## CRP1 – Cruciform DNA-recognizing protein 1 in Saccharomyces cerevisiae

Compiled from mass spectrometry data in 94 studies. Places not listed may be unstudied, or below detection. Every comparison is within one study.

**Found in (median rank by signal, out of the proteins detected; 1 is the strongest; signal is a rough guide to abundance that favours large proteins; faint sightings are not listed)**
  meiotic cells	rank 410 of 2600 (1 study)
  colonies	rank 490 of 2500 (1 study)
  cultured cells	rank 610 of 3000 (81 studies, middle half 480 to 820)

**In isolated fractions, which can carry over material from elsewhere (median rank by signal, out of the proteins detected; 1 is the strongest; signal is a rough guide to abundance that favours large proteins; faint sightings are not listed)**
  cultured cells, vacuoles	rank 160 of 2000 (2 studies, 86 to 230)
  cultured cells, crude membranes	rank 370 of 3500 (1 study)
  cultured cells, 6,000 g pellet	rank 420 of 4000 (1 study)
  cultured cells, 12,000 g pellet	rank 410 of 3600 (1 study)
  cultured cells, mitochondria	rank 510 of 3500 (2 studies, 500 to 520)
  cultured cells, 78,000 g pellet	rank 460 of 2800 (1 study)
  cultured cells, 24,000 g pellet	rank 620 of 3400 (1 study)
  cultured cells, 3,000 g pellet	rank 690 of 3900 (1 study)
  cultured cells, soluble fraction	rank 600 of 2700 (3 studies, 360 to 710)
  cultured cells, 1,000 g pellet	rank 760 of 3900 (1 study)
  cultured cells, insoluble fraction	rank 790 of 3000 (2 studies, 730 to 840)
  cultured cells, nucleus	rank 980 of 3400 (1 study)

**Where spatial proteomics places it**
  nucleus	yeast cells

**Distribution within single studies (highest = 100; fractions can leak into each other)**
  fractions of cultured cells: crude membranes 100, whole 66, ER membranes, Rtn1 immunoisolation 49, carbonate-washed membranes 22
  fractions of cultured cells: 6,000 g pellet 100, 12,000 g pellet 81, 3,000 g pellet 63, 1,000 g pellet 56, down to cytosol 31

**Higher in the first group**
  46 °C for 30 min vs 25 °C, in soluble fraction of Saccharomyces cerevisiae cultures: 3.1x (n=3)
  nitrogen limitation (C/N 30) vs carbon limitation, in Saccharomyces cerevisiae chemostat cultures at dilution rate 0.2 per hour: 1.7x (n=2)
  nitrogen limitation (C/N 50) vs carbon limitation, in Saccharomyces cerevisiae chemostat cultures at dilution rate 0.2 per hour: 2.6x (n=2)
  nitrogen limitation (C/N 115) vs carbon limitation, in Saccharomyces cerevisiae chemostat cultures at dilution rate 0.2 per hour: 3.2x (n=2)
  10 h vs 0 h in sporulation medium, in diploid SK1 budding yeast cells: 2.4x (n=3)
  desiccated and rehydrated soluble fraction vs total lysate, in clarified lysate of Saccharomyces cerevisiae BY4742 cells from log-phase culture: 1.6x (n=3)
  prior heat shock vs no heat shock, 1 h glucose starvation, in haploid Saccharomyces cerevisiae cells grown in SCD medium: 1.6x (n=4)

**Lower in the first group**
  42 °C for 60 min vs 25 °C, Hsf1-depleted Msn2/4-deleted cells, in Saccharomyces cerevisiae cells: 1.6x (n=3)
  Hsf1 depletion with Msn2/Msn4 deletion vs wild type, at 37 °C for 60 min, in Saccharomyces cerevisiae cells: 1.9x (n=3)
  Hsf1 depletion with Msn2/Msn4 deletion vs control strain, at 37 °C for 30 min, in Saccharomyces cerevisiae anchor-away strain cells: 1.5x (n=3)
  Hsf1 depletion with Msn2/Msn4 deletion vs control strain, at 42 °C for 30 min, in Saccharomyces cerevisiae anchor-away strain cells: 1.5x (n=3)

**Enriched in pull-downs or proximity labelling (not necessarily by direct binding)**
  DestniID-Odc1 proximity labeling vs empty-vector control, in streptavidin pull-downs of desthiobiotin-labeled proteins from Saccharomyces cerevisiae cells: 2.4x (n=3)

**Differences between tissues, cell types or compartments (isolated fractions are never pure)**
  Elo3-isolated ER membranes vs whole cell lysate, in Saccharomyces cerevisiae cells expressing Elo3 bait grown in SCD complete medium: 3.3x lower (n=3)
  Rtn1-isolated ER membranes vs whole cell lysate, in Saccharomyces cerevisiae cells expressing Rtn1 bait grown in SCD complete medium: 3.6x lower (n=3)

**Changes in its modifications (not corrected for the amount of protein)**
  S126 phosphorylation (P38845): rapamycin for 1 h vs untreated, in npr1 deletion cells, in Saccharomyces cerevisiae cells grown in synthetic dextrose complete medium: 1.8x higher (n=3)
  S126 phosphorylation (P38845): nitrogen starvation vs exponential growth, wild type, in Saccharomyces cerevisiae wild-type cells grown in synthetic dextrose complete medium: 2.5x higher (n=6)
  S191 phosphorylation (P38845): starvation vs exponential growth, in Saccharomyces cerevisiae BY4741 cells: quantified only in Exponential (n=2)
  S271 phosphorylation (P38845): starvation vs exponential growth, in Saccharomyces cerevisiae BY4741 cells: 2.3x higher (n=2)
  S319 phosphorylation (P38845): rapamycin for 1 h vs untreated, in npr1 deletion cells, in Saccharomyces cerevisiae cells grown in synthetic dextrose complete medium: 2x lower (n=3)
  S332 phosphorylation (P38845): starvation vs exponential growth, in Saccharomyces cerevisiae BY4741 cells: 3x higher (n=2)
  S332 and/or S335 phosphorylation (P38845): heat shock vs exponential growth, both untreated, in Saccharomyces cerevisiae cells grown in SD medium: 2.8x higher (n=3)
  S343 phosphorylation (P38845): 8 days of starvation vs exponential growth, both untreated, in Saccharomyces cerevisiae cells grown in SD medium: 3.5x lower (n=3)
  S343 phosphorylation (P38845): heat shock vs exponential growth, both untreated, in Saccharomyces cerevisiae cells grown in SD medium: 2.2x lower (n=3)
  S343 phosphorylation (P38845): starvation vs exponential growth, in Saccharomyces cerevisiae BY4741 cells: 3.6x lower (n=2)
  S390 phosphorylation (P38845): PKA inhibitor vs untreated, in exponential growth, in Saccharomyces cerevisiae cells grown in SD medium: 2.6x higher (n=3)
  S390 phosphorylation (P38845): 8 days of starvation vs exponential growth, both untreated, in Saccharomyces cerevisiae cells grown in SD medium: 1.9x higher (n=3)
  S390 phosphorylation (P38845): heat shock vs exponential growth, both untreated, in Saccharomyces cerevisiae cells grown in SD medium: 2.2x higher (n=3)
  S390 phosphorylation (P38845): nitrogen starvation vs exponential growth, wild type, in Saccharomyces cerevisiae wild-type cells grown in synthetic dextrose complete medium: 1.7x higher (n=6)
  S394 phosphorylation (P38845): PKA inhibitor vs untreated, in exponential growth, in Saccharomyces cerevisiae cells grown in SD medium: 2x higher (n=3)
  S394 phosphorylation (P38845): 8 days of starvation vs exponential growth, both untreated, in Saccharomyces cerevisiae cells grown in SD medium: 1.6x higher (n=3)
  S394 phosphorylation (P38845): nitrogen starvation vs exponential growth, wild type, in Saccharomyces cerevisiae wild-type cells grown in synthetic dextrose complete medium: 1.6x lower (n=6)
  S440 phosphorylation (P38845): 8 days of starvation vs exponential growth, both untreated, in Saccharomyces cerevisiae cells grown in SD medium: 4x higher (n=3)
  S440 phosphorylation (P38845): nitrogen starvation vs exponential growth, wild type, in Saccharomyces cerevisiae wild-type cells grown in synthetic dextrose complete medium: 1.6x higher (n=6)
  S444 phosphorylation (P38845): nitrogen starvation vs exponential growth, wild type, in Saccharomyces cerevisiae wild-type cells grown in synthetic dextrose complete medium: 1.8x higher (n=6)
  S444 phosphorylation (P38845): starvation vs exponential growth, in Saccharomyces cerevisiae BY4741 cells: 2x lower (n=2)
  T182 phosphorylation (P38845): rapamycin for 1 h vs untreated, in npr1 deletion cells, in Saccharomyces cerevisiae cells grown in synthetic dextrose complete medium: 2.3x higher (n=3)
  T182 phosphorylation (P38845): nocodazole mitotic arrest (90 min) vs early S-phase (30 min) after release from G1, in W303 Saccharomyces cerevisiae cells synchronized in G1 with alpha factor and released: 1.4x lower (n=3)
  T182 phosphorylation (P38845): nitrogen starvation vs exponential growth, wild type, in Saccharomyces cerevisiae wild-type cells grown in synthetic dextrose complete medium: 1.6x higher (n=6)
  T182 phosphorylation (P38845): starvation vs exponential growth, in Saccharomyces cerevisiae BY4741 cells: 4.8x higher (n=2)
  T344 phosphorylation (P38845): starvation vs exponential growth, in Saccharomyces cerevisiae BY4741 cells: 11x higher (n=2)
  T446 phosphorylation (P38845): nitrogen starvation vs exponential growth, wild type, in Saccharomyces cerevisiae wild-type cells grown in synthetic dextrose complete medium: 2.4x lower (n=6)